Uncharacterized protein YfhO (yfhO), Bacillus subtilis [O31582]

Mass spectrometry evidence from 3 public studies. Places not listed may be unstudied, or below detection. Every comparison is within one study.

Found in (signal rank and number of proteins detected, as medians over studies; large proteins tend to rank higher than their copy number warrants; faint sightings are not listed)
• cultured cells: rank 1100 of 2200 (1 study)
• pellicle biofilm: rank 1600 of 2500 (1 study)

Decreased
• Bacillus subtilis PY79 cells with clean deletion of rsbRA-rsbS and all other stressosome components; 3% ethanol (60 min) vs untreated, in stressosome deletion strain: quantified only in Deletion untreated (n=3)
• pellicle biofilm of Bacillus subtilis NCIB 3610; 20 h vs 8 h of biofilm growth: 3.4-fold (n=3)